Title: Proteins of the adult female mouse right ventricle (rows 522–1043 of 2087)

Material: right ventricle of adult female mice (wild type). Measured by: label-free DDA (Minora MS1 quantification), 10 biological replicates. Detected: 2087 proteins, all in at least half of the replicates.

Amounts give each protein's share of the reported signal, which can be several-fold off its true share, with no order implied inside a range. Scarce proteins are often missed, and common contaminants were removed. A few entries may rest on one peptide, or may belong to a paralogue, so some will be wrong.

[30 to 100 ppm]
Aamdc (Mth938 domain-containing protein); Abcb10 (ATP-binding cassette sub-family B member 10, mitochondrial); Abhd11 (sn-1-specific diacylglycerol lipase ABHD11); Acaa1a (3-ketoacyl-CoA thiolase A, peroxisomal); Acad8 (Acyl-Coenzyme A dehydrogenase family, member 8); Acp1 (Low molecular weight phosphotyrosine protein phosphatase); Actr2 (Actin-related protein 2); Actr3 (Actin-related protein 3); Adh5 (Alcohol dehydrogenase class-3).
Adipoq (Adiponectin); Adk (Adenosine kinase); Adsl (Adenylosuccinate lyase); Adss1 (Adenylosuccinate synthetase isozyme 1); Afg1l (AFG1-like ATPase); Ahcy (Adenosylhomocysteinase); Ak4 (Adenylate kinase 4, mitochondrial); Akr1b10 (Aldo-keto reductase family 1, member B10 (aldose reductase)); Akr7a2 (Aflatoxin B1 aldehyde reductase member 2).
Aldoc (Fructose-bisphosphate aldolase C); Anp32a (Acidic leucine-rich nuclear phosphoprotein 32 family member A); Anxa1 (Annexin A1); Anxa11 (Annexin A11); Anxa7 (Annexin A7); Ap2a2 (AP-2 complex subunit alpha-2); Apobec2 (C->U-editing enzyme APOBEC-2); Apoh (Beta-2-glycoprotein 1); Aqp1 (Aquaporin-1).
Asrgl1 (Isoaspartyl peptidase/L-asparaginase); Atad1 (Outer mitochondrial transmembrane helix translocase); Atic (Bifunctional purine biosynthesis protein ATIC); Atox1 (Copper transport protein ATOX1); Atp1a2 (Sodium/potassium-transporting ATPase subunit alpha-2); Bcam (Basal cell adhesion molecule); Bgn (Biglycan); Bicdl1 (BICD family-like cargo adapter 1); Bphl (Serine hydrolase BPHL).
Cacna2d1 (Voltage-dependent calcium channel subunit alpha-2/delta-1); Calu (Calumenin); Camk2d (Calcium/calmodulin-dependent protein kinase type II subunit delta); Cand1 (Cullin-associated NEDD8-dissociated protein 1); Cap1 (Adenylyl cyclase-associated protein 1); Capn2 (Calpain-2 catalytic subunit); Capza2 (F-actin-capping protein subunit alpha-2); Cavin4 (Caveolae-associated protein 4); Ccdc88c (Protein Daple).
Cct2 (T-complex protein 1 subunit beta); Cct8 (T-complex protein 1 subunit theta); Cdc37 (Hsp90 co-chaperone Cdc37); Cdc42 (Cell division control protein 42 homolog); Ces1d (Carboxylesterase 1D); Clpp (ATP-dependent Clp protease proteolytic subunit, mitochondrial); Clta (Clathrin light chain); Clu (Clusterin); Cluh (Clustered mitochondria protein homolog).
Cobll1 (Cordon-bleu protein-like 1); Col15a1 (Collagen alpha-1(XV) chain); Col1a1 (Collagen alpha-1(I) chain); Col1a2 (Collagen alpha-2(I) chain); Col4a1 (Collagen alpha-1(IV) chain); Coq3 (Ubiquinone biosynthesis O-methyltransferase, mitochondrial); Coq5 (2-methoxy-6-polyprenyl-1,4-benzoquinol methylase, mitochondrial); Coq6 (Ubiquinone biosynthesis monooxygenase COQ6, mitochondrial); Coq7 (NADPH-dependent 3-demethoxyubiquinone 3-hydroxylase, mitochondrial).
Cox5b (Cytochrome c oxidase subunit 5B, mitochondrial); Ctnnb1 (Catenin beta-1); Ctsb (Cathepsin B); Cyb5a (Cytochrome b5); Cyb5r3 (NADH-cytochrome b5 reductase 3); Dars1 (Aspartate--tRNA ligase, cytoplasmic); Dcn (Decorin); Dctn1 (Dynactin subunit 1); Dctn2 (Dynactin subunit 2).
Ddah2 (Putative hydrolase DDAH2); Ddx5 (DEAD (Asp-Glu-Ala-Asp) box polypeptide 5); Denr (Density-regulated protein); Dglucy (D-glutamate cyclase, mitochondrial); Dguok (Deoxyguanosine kinase, mitochondrial); Dmtn (Dematin); Dnaja2 (DnaJ homolog subfamily A member 2); Dnm1l (Dynamin-1-like protein); Dnpep (Aspartyl aminopeptidase).
Dsg2 (Desmoglein-2); Dstn (Destrin); Dync1li1 (Cytoplasmic dynein 1 light intermediate chain 1); Dynll2 (Dynein light chain 2, cytoplasmic); Echdc3 (Enoyl-CoA hydratase domain-containing protein 3, mitochondrial); Eef1b (Elongation factor 1-beta); Eef1g (Elongation factor 1-gamma); Eif4a1 (Eukaryotic initiation factor 4A-I); Eif4h (Eukaryotic translation initiation factor 4H).
Elob (Elongin-B); Eloc (Elongin-C); Epb41 (Protein 4.1); Epb42 (Protein 4.2); Eprs1 (Bifunctional glutamate/proline--tRNA ligase); Esd (S-formylglutathione hydrolase); Ethe1 (Persulfide dioxygenase ETHE1, mitochondrial); F13a1 (Coagulation factor XIII A chain); Fahd2a (Oxaloacetate tautomerase Fahd2a, mitochondrial).
Fam136a (Protein FAM136A); Fermt3 (Fermitin family homolog 3); Fhl1 (Four and a half LIM domains protein 1); Fis1 (Mitochondrial fission 1 protein); Fkbp3 (Peptidyl-prolyl cis-trans isomerase FKBP3); Fxn (Frataxin, mitochondrial); Fxyd1 (Phospholemman); Gcdh (Glutaryl-CoA dehydrogenase, mitochondrial); Gcsh (Glycine cleavage system H protein, mitochondrial).
Gdi1 (Rab GDP dissociation inhibitor alpha); Gfm1 (Elongation factor G, mitochondrial); Glo1 (Lactoylglutathione lyase); Glod4 (Glyoxalase domain-containing protein 4); Glrx5 (Glutaredoxin-related protein 5, mitochondrial); Gm11214 (Predicted gene 11214); Gm20498 (Predicted gene 20498); Gm20547 (Predicted gene 20547); Gnai2 (Guanine nucleotide-binding protein G(i) subunit alpha-2).
Gpd1l (Glycerol-3-phosphate dehydrogenase 1-like protein); Gpx1 (Glutathione peroxidase 1); Gpx4 (Glutathione peroxidase); Grhpr (Glyoxylate reductase/hydroxypyruvate reductase); Gse1 (Genetic suppressor element 1); Gsta4 (Glutathione S-transferase A4); Gyg (Glycogenin); Gypa (Glycophorin-A); Hbb-y (Hemoglobin subunit epsilon-Y2).
Hhatl (Protein-cysteine N-palmitoyltransferase HHAT-like protein); Hmgb1 (High mobility group protein B1); Hnrnpab (Heterogeneous nuclear ribonucleoprotein A/B); Hnrnpl (Heterogeneous nuclear ribonucleoprotein L); Hnrnpm (Heterogeneous nuclear ribonucleoprotein M); Hnrnpu (Heterogeneous nuclear ribonucleoprotein U); Hsp90aa1 (Heat shock protein HSP 90-alpha); Hspb8 (Heat shock protein beta-8); Ighg1 (Ig gamma-1 chain C region secreted form).
Ighg2b (Immunoglobulin heavy constant gamma 2B); Ighg2c (Immunoglobulin heavy constant gamma 2C); Igkc (Immunoglobulin kappa constant); Isca2 (Iron-sulfur cluster assembly 2 homolog, mitochondrial); Itga2b (Integrin alpha-IIb); Itgb1 (Integrin beta-1); Itih4 (Inter alpha-trypsin inhibitor, heavy chain 4); Jph2 (Junctophilin-2); Kgd4 (Alpha-ketoglutarate dehydrogenase component 4).
Kif5b (Kinesin-1 heavy chain); Kpnb1 (Importin subunit beta-1); Ktn1 (Kinectin); Kyat3 (Kynurenine--oxoglutarate transaminase 3); Lims1 (LIM and senescent cell antigen-like-containing domain protein); Lmnb1 (Lamin-B1); Lpl (Lipoprotein lipase); Lta4h (Leukotriene A-4 hydrolase); Lypla1 (Acyl-protein thioesterase 1).
Maob (Amine oxidase [flavin-containing] B); Mapkapk2 (MAP kinase-activated protein kinase 2); Me3 (NADP-dependent malic enzyme, mitochondrial); Mgst3 (Glutathione S-transferase 3, mitochondrial); Mif (Macrophage migration inhibitory factor); Mpc1 (Mitochondrial pyruvate carrier); Mpi (Mannose-6-phosphate isomerase); Mrpl12 (Large ribosomal subunit protein bL12m); Msra (Mitochondrial peptide methionine sulfoxide reductase).
Msrb2 (Methionine-R-sulfoxide reductase B2, mitochondrial); mt-Nd3 (NADH-ubiquinone oxidoreductase chain 3); Mtch2 (Mitochondrial carrier homolog 2); Mtfp1 (Mitochondrial fission process protein 1); Myh7b (Myosin-7B); Myl1 (Myosin light chain 1/3, skeletal muscle isoform); Myo1c (Unconventional myosin-Ic); Nap1l4 (Nap1l4 protein); Naxe (NAD(P)H-hydrate epimerase).
Nceh1 (Neutral cholesterol ester hydrolase 1); Ncl (Nucleolin); Ndufa3 (NADH dehydrogenase [ubiquinone] 1 alpha subcomplex subunit 3); Nexn (Nexilin); Nfs1 (Cysteine desulfurase); Nol3 (Nucleolar protein 3); Npepps (Puromycin-sensitive aminopeptidase); Npm1 (Nucleophosmin); Nqo1 (NAD(P)H dehydrogenase [quinone] 1).
Nucb2 (Nucleobindin-2); Nutf2 (Nuclear transport factor 2); Obscn (Obscurin); Ociad1 (OCIA domain-containing protein 1); Ola1 (Obg-like ATPase 1); Otub1 (Ubiquitin thioesterase OTUB1); Pa2g4 (Proliferation-associated 2G4); Pabpc4 (Polyadenylate-binding protein); Paics (Bifunctional phosphoribosylaminoimidazole carboxylase/phosphoribosylaminoimidazole succinocarboxamide synthetase).
Pcmt1 (Protein-L-isoaspartate O-methyltransferase); Pdcd6ip (Programmed cell death 6-interacting protein); Pdia6 (Protein disulfide-isomerase A6); Pdk1 ([Pyruvate dehydrogenase (acetyl-transferring)] kinase isozyme 1, mitochondrial); Perm1 (PGC-1 and ERR-induced regulator in muscle protein 1); Pgd (6-phosphogluconate dehydrogenase, decarboxylating); Pgls (6-phosphogluconolactonase); Pgm5 (Phosphoglucomutase-like protein 5); Phpt1 (14 kDa phosphohistidine phosphatase).
Pitrm1 (Presequence protease, mitochondrial); Plaa (Phospholipase A-2-activating protein); Plin4 (Perilipin-4); Plpbp (Pyridoxal phosphate-binding protein); Pmpca (Mitochondrial-processing peptidase subunit alpha); Pnp (Purine nucleoside phosphorylase); Ppp1r12b (Protein phosphatase 1 regulatory subunit); Ppp2ca (Serine/threonine-protein phosphatase 2A catalytic subunit alpha isoform); Prkar2a (Protein kinase, cAMP dependent regulatory, type II alpha).
Psap (Prosaposin); Psmb6 (Proteasome subunit beta type-6); Psmc2 (26S proteasome regulatory subunit 7); Psmc6 (26S proteasome regulatory subunit 10B); Psmd11 (26S proteasome non-ATPase regulatory subunit 11); Psme1 (Proteasome activator complex subunit 1); Ptges2 (Prostaglandin E synthase 2); Ptgr2 (Prostaglandin reductase 2); Ptgr3 (Prostaglandin reductase-3).
Ptma (Prothymosin alpha); Rab11b (Ras-related protein Rab-11B); Rab14 (Ras-related protein Rab-14); Rab1b (Ras-related protein Rab-1B); Rab21 (Ras-related protein Rab-21); Rab2a (Ras-related protein Rab-2A); Rab7a (Ras-related protein Rab-7a); Rac1 (RAS-related C3 botulinum substrate 1, isoform CRA_a); Rack1 (Small ribosomal subunit protein RACK1).
Ran (GTP-binding nuclear protein Ran); Ranbp1 (Ran-specific GTPase-activating protein); Rap1a (Ras-related protein Rap-1A); Rhoa (Transforming protein RhoA); Rpl12 (Large ribosomal subunit protein uL11); Rpl17 (Large ribosomal subunit protein uL22); Rpl22 (Large ribosomal subunit protein eL22); Rpl23 (Large ribosomal subunit protein uL14); Rpl23a-ps3 (Ribosomal protein L23A, pseudogene 3).
Rpl4 (Large ribosomal subunit protein uL4); Rpl5 (Large ribosomal subunit protein uL18); Rpl6 (Large ribosomal subunit protein eL6); Rpl7 (Large ribosomal subunit protein uL30); Rpn1 (Dolichyl-diphosphooligosaccharide--protein glycosyltransferase subunit 1); Rps10 (Small ribosomal subunit protein eS10); Rps11 (Small ribosomal subunit protein uS17); Rps14 (Small ribosomal subunit protein uS11); Rps15a (Small ribosomal subunit protein uS8).
Rps20 (Small ribosomal subunit protein uS10); Rps3 (Small ribosomal subunit protein uS3); Rps5 (Small ribosomal subunit protein uS7); Rras2 (Ras-related protein R-Ras2); Rsu1 (Ras suppressor protein 1); Rtn4ip1 (Reticulon 4 interacting protein 1); RTRAF (RNA transcription, translation and transport factor protein); S100a1 (Protein S100); S100a10 (Protein S100-A10).
Serbp1 (SERPINE1 mRNA-binding protein 1); Serpina1b (Alpha-1-antitrypsin 1-2); Sfpq (Splicing factor, proline- and glutamine-rich); Sgca (Alpha-sarcoglycan); Sgcb (Beta-sarcoglycan); Sh3bgr (SH3 domain-binding glutamic acid-rich protein); Slc30a9 (Proton-coupled zinc antiporter SLC30A9, mitochondrial); Slc8a1 (Sodium/calcium exchanger 1); Slmap (Sarcolemmal membrane-associated protein).
Smpx (Small muscular protein); Snca (Alpha-synuclein); Spg7 (Mitochondrial inner membrane m-AAA protease component paraplegin); Sqor (Sulfide:quinone oxidoreductase, mitochondrial); Ssbp1 (Single-stranded DNA-binding protein, mitochondrial); Stx17 (Syntaxin 17, isoform CRA_b); Sumo2 (Small ubiquitin-related modifier 2); Synpo2 (Synaptopodin-2); Synpo2l (Synaptopodin 2-like protein).
Tcap (Telethonin); Tfam (Transcription factor A, mitochondrial); Timm13 (Mitochondrial import inner membrane translocase subunit Tim13); Timm44 (Mitochondrial import inner membrane translocase subunit TIM44); Timm50 (Mitochondrial import inner membrane translocase subunit TIM50); Tmsb4x (Thymosin beta-4); Tomm70 (Mitochondrial import receptor subunit TOM70); Tpm3 (Tropomyosin alpha-3 chain); Tsfm (Elongation factor Ts, mitochondrial).
Tubb5 (Tubulin beta-5 chain); Txnrd2 (Thioredoxin reductase 2, mitochondrial); Ube2l3 (Ubiquitin-conjugating enzyme E2 L3); Uchl3 (Ubiquitin carboxyl-terminal hydrolase isozyme L3); Uqcr11 (Cytochrome b-c1 complex subunit 10); Usp5 (Ubiquitin carboxyl-terminal hydrolase 5); Vapa (Vesicle-associated membrane protein-associated protein A); Vapb (Vesicle-associated membrane protein, associated protein B and C); Vps35 (Vacuolar protein sorting-associated protein 35).
Wdr1 (WD repeat-containing protein 1); Wfs1 (Wolframin); Xirp1 (Xin actin-binding repeat-containing protein 1); Ybx1 (Y-box-binding protein 1); Ywhah (14-3-3 protein eta); Zyx (Zyxin).

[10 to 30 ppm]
1700021F05Rik (Protein 1700021F05Rik); 4930480E11Rik (RIKEN cDNA 4930480E11 gene); Aco1 (Cytoplasmic aconitate hydratase); Acot9 (Acyl-coenzyme A thioesterase 9, mitochondrial); Acsf2 (Medium-chain acyl-CoA ligase ACSF2, mitochondrial); Add2 (Beta-adducin); Ahnak2 (AHNAK nucleoprotein 2); Aimp1 (Aminoacyl tRNA synthase complex-interacting multifunctional protein 1); Akr1a1 (Aldo-keto reductase family 1 member A1); Alad (Delta-aminolevulinic acid dehydratase); Aldh1a1 (Aldehyde dehydrogenase 1A1); Aldh1b1 (Aldehyde dehydrogenase X, mitochondrial); Aldh9a1 (4-trimethylaminobutyraldehyde dehydrogenase).
Anxa4 (Annexin A4); Ap1b1 (AP-1 complex subunit beta-1); Apeh (Acylamino-acid-releasing enzyme); Arcn1 (Coatomer subunit delta); Arf5 (ADP-ribosylation factor 5); Arl6ip5 (PRA1 family protein 3); Arpc5l (Actin-related protein 2/3 complex subunit 5-like protein); Asph (Aspartyl/asparaginyl beta-hydroxylase); Atp6v1b2 (V-type proton ATPase subunit B, brain isoform); Bola3 (BolA-like protein 3); C8orf82 (UPF0598 protein C8orf82 homolog); Cand2 (Cullin-associated NEDD8-dissociated protein 2); Cap2 (Adenylyl cyclase-associated protein 2).
Capns1 (Calpain small subunit 1); Cast (Calpastatin); Cct5 (T-complex protein 1 subunit epsilon); Cct6a (T-complex protein 1 subunit zeta); Cct7 (T-complex protein 1 subunit eta); Cd81 (CD81 antigen); Cenpv (Centromere protein V); Clic1 (Chloride intracellular channel protein 1); Cmya5 (Cardiomyopathy-associated protein 5); Cndp2 (Cytosolic non-specific dipeptidase); Cops4 (COP9 signalosome complex subunit 4); Cops7a (COP9 signalosome complex subunit 7a); Coro1a (Coronin-1A).
Cox17 (Cytochrome c oxidase copper chaperone); Cox20 (Cytochrome c oxidase assembly protein COX20, mitochondrial); Cox6a1 (Cytochrome c oxidase subunit 6A, mitochondrial); Cox7c (Cytochrome c oxidase subunit 7C, mitochondrial); Cpne1 (Copine-1); Crip1 (Cysteine-rich protein 1); Crk (Adapter molecule crk); Csrp1 (Cysteine and glycine-rich protein 1); Ctnna3 (Catenin alpha-3); Dag1 (Dystroglycan 1); Ddx39b (Spliceosome RNA helicase Ddx39b); Ddx3x (ATP-dependent RNA helicase DDX3X); Dhrs11 (Dehydrogenase/reductase SDR family member 11).
Dnah17 (Dynein heavy chain 17, axonemal); Dnaja3 (DnaJ homolog subfamily A member 3, mitochondrial); Dnajc11 (DnaJ homolog subfamily C member 11); Dpysl3 (Dihydropyrimidinase-related protein 3); Dtna (Dystrobrevin); Dusp3 (Dual-specificity protein phosphatase 3); Dysf (Dysferlin); Echdc2 (Enoyl-CoA hydratase domain-containing protein 2, mitochondrial); Ecsit (Evolutionarily conserved-signaling intermediate in Toll pathway, mitochondrial); Eif1 (Eukaryotic translation initiation factor 1); Eif3a (Eukaryotic translation initiation factor 3 subunit A); Eif3j2 (Eukaryotic translation initiation factor 3 subunit J-B); F2 (Prothrombin).
Fahd1 (Oxaloacetate tautomerase FAHD1, mitochondrial); Fam210a (Protein FAM210A); Fbln5 (Fibulin-5); Fech (Ferrochelatase, mitochondrial); Fermt2 (Fermitin family homolog 2); Fkbp4 (Peptidyl-prolyl cis-trans isomerase FKBP4); Fn1 (Fibronectin); Fundc2 (FUN14 domain-containing protein 2); Fyco1 (FYVE and coiled-coil domain-containing protein 1); Gart (Trifunctional purine biosynthetic protein adenosine-3); Gclm (Glutamate--cysteine ligase regulatory subunit); Gk (Glycerol kinase); Glrx3 (Glutaredoxin-3).
Gm10036 (Predicted gene 10036); Gm20431 (Predicted gene 20431); Gnas (Guanine nucleotide-binding protein G(s) subunit alpha isoforms XLas); Gnb2 (Guanine nucleotide-binding protein G(I)/G(S)/G(T) subunit beta-2); Gng5 (Guanine nucleotide-binding protein G(I)/G(S)/G(O) subunit gamma-5); Gpd1 (Glycerol-3-phosphate dehydrogenase [NAD(+)], cytoplasmic); Gpd2 (Glycerol-3-phosphate dehydrogenase); Gpt (Alanine aminotransferase 1); Gpx3 (Glutathione peroxidase 3); Gstm7 (Glutathione S-transferase Mu 7); Gstz1 (Maleylacetoacetate isomerase); Gys1 (Glycogen [starch] synthase, muscle); H1-4 (Histone H1.4).
H2-D1 (H-2 class I histocompatibility antigen, D-B alpha chain); Hagh (Hydroxyacyl glutathione hydrolase); Hmgcl (Hydroxymethylglutaryl-CoA lyase, mitochondrial); Hnrnpa1 (Heterogeneous nuclear ribonucleoprotein A1); Hnrnpc (Heterogeneous nuclear ribonucleoproteins C1/C2); Hnrnpd (Heterogeneous nuclear ribonucleoprotein D0); Hnrnpf (Heterogeneous nuclear ribonucleoprotein F); Hsd17b4 (Peroxisomal multifunctional enzyme type 2); Hspb2 (Heat shock protein beta-2); Htra2 (Serine protease HTRA2, mitochondrial); Igkv3-7 (Immunoglobulin kappa variable 3-7); Impa1 (Inositol monophosphatase 1); Iscu (Iron-sulfur cluster assembly enzyme ISCU, mitochondrial).
Itga7 (Integrin alpha-7); Itgb3 (Integrin beta-3); Lama4 (Laminin subunit alpha-4); Lbr (Delta(14)-sterol reductase LBR); Lmnb2 (Lamin-B2); Lmo7 (LIM domain only 7); Lmod2 (Leiomodin-2); Macroh2a1 (Core histone macro-H2A.1); Man2a2 (Alpha-mannosidase 2x); Mapt (Microtubule-associated protein); Mars (Methionine--tRNA ligase, cytoplasmic); Mbl2 (Mannose-binding protein C); Mcee (Methylmalonyl-CoA epimerase, mitochondrial).
Me1 (NADP-dependent malic enzyme); Mecr (Enoyl-[acyl-carrier-protein] reductase, mitochondrial); Mfn1 (Mitofusin-1); Micos13 (MICOS complex subunit MIC13); Mlip (Muscular LMNA-interacting protein); Mpst (3-mercaptopyruvate sulfurtransferase); Mrps7 (Small ribosomal subunit protein uS7m); Mrrf (Ribosome-recycling factor, mitochondrial); Mtco1 (Cytochrome c oxidase subunit 1); Mtx1 (Metaxin-1); Mybphl (Myosin-binding protein H-like); Myl9 (Myosin regulatory light polypeptide 9); Myzap (Myocardial zonula adherens protein).
Nadk2 (NAD kinase 2, mitochondrial); Ndufa1 (NADH dehydrogenase [ubiquinone] 1 alpha subcomplex subunit 1); Ndufa11 (NADH dehydrogenase [ubiquinone] 1 alpha subcomplex subunit 11); Ndufaf4 (NADH dehydrogenase [ubiquinone] 1 alpha subcomplex assembly factor 4); Nedd8 (Ubiquitin-like protein NEDD8); Nfe2l3 (Nuclear factor erythroid 2-related factor 3); Nono (Non-POU domain-containing octamer-binding protein); Nqo2 (Ribosyldihydronicotinamide dehydrogenase [quinone]); Nsfl1c (NSFL1 cofactor p47); Ogn (Mimecan); Opa3 (Optic atrophy 3 protein homolog); Osbp (Oxysterol-binding protein 1); Oxnad1 (Oxidoreductase NAD-binding domain-containing protein 1).
Oxsm (3-oxoacyl-[acyl-carrier-protein] synthase, mitochondrial); Pacsin3 (Protein kinase C and casein kinase II substrate protein 3); Palld (Palladin); Pcbp2 (Poly(rC)-binding protein 2); Pdk4 ([Pyruvate dehydrogenase (acetyl-transferring)] kinase isozyme 4, mitochondrial); Pf4 (Platelet factor 4); Pfdn2 (Prefoldin subunit 2); Pgp (Glycerol-3-phosphate phosphatase); Plek (Pleckstrin); Pls3 (Plastin-3); Prep (Prolyl endopeptidase); Prkar1a (cAMP-dependent protein kinase type I-alpha regulatory subunit); Psma6 (Proteasome subunit alpha type-6).
Psmb1 (Proteasome subunit beta type-1); Psmb4 (Proteasome subunit beta type-4); Psmb5 (Proteasome subunit beta type-5); Psmc1 (26S proteasome regulatory subunit 4); Psmc3 (26S proteasome regulatory subunit 6A); Psmd3 (26S proteasome non-ATPase regulatory subunit 3); Psmd4 (26S proteasome non-ATPase regulatory subunit 4); Psmd9 (26S proteasome non-ATPase regulatory subunit 9); Psme2 (Proteasome activator complex subunit 2); Ptpn11 (Tyrosine-protein phosphatase non-receptor type 11); Pvr (Poliovirus receptor); Qars (Glutamine--tRNA ligase); Rab18 (Ras-related protein Rab-18).
Rala (Ras-related protein Ral-A); Rpl10 (Large ribosomal subunit protein uL16); Rpl10a (Ribosomal protein); Rpl13 (Large ribosomal subunit protein eL13); Rpl18 (Large ribosomal subunit protein eL18); Rpl18a (60S ribosomal protein L18a); Rpl19 (Large ribosomal subunit protein eL19); Rpl24 (Large ribosomal subunit protein eL24); Rpl27 (Large ribosomal subunit protein eL27); Rpl27a (Large ribosomal subunit protein uL15); Rpl8 (Large ribosomal subunit protein uL2); Rps13 (Small ribosomal subunit protein uS15); Rps17 (Small ribosomal subunit protein eS17).
Rps19 (Small ribosomal subunit protein eS19); Rps2 (Small ribosomal subunit protein uS5); Rps26 (Small ribosomal subunit protein eS26); Rps27 (Small ribosomal subunit protein eS27); Rps6 (Small ribosomal subunit protein eS6); Rtn2 (Reticulon-2); Rtn3 (Reticulon-3); Ruvbl2 (RuvB-like 2); Scrn2 (Secernin-2); Sdr39u1 (Epimerase family protein SDR39U1); Sept7 (Septin-7); Septin2 (Septin-2); Serpinf2 (Alpha-2-antiplasmin).
Set (Protein SET); Sgcd (Delta-sarcoglycan); Sgcg (Gamma-sarcoglycan); Slc27a1 (Long-chain fatty acid transport protein 1); Slc2a4 (Solute carrier family 2, facilitated glucose transporter member 4); Sord (Sorbitol dehydrogenase); Svil (Supervillin); Tacc2 (Transforming acidic coiled-coil-containing protein 2); Taco1 (Translational activator of cytochrome c oxidase 1); Tcp1 (T-complex protein 1 subunit alpha); Timm8a1 (Mitochondrial import inner membrane translocase subunit Tim8 A); Timm8b (Mitochondrial import inner membrane translocase subunit Tim8 B); Timm9 (Mitochondrial import inner membrane translocase subunit Tim9).
Timmdc1 (Complex I assembly factor TIMMDC1, mitochondrial); Tkt (Transketolase); Tln2 (Talin-2); Tmem143 (Transmembrane protein 143); Tmem160 (Transmembrane protein 160); Tmem65 (Transmembrane protein 65); Tmpo (Lamina-associated polypeptide 2, isoforms beta/delta/epsilon/gamma); Tomm22 (Mitochondrial import receptor subunit TOM22 homolog); Tomm40 (Mitochondrial import receptor subunit TOM40 homolog); Tpd52l2 (Tumor protein D54); Tpm2 (Tropomyosin beta chain); Trim54 (Tripartite motif-containing protein 54); Tubb1 (Tubulin beta-1 chain).
Ube2m (NEDD8-conjugating enzyme Ubc12); Uchl1 (Ubiquitin carboxyl-terminal hydrolase isozyme L1); Usp14 (Ubiquitin carboxyl-terminal hydrolase 14); Vars (Valine--tRNA ligase); Vwf (von Willebrand factor); Ywhaq (14-3-3 protein theta); Zbed5 (SCAN domain containing 3).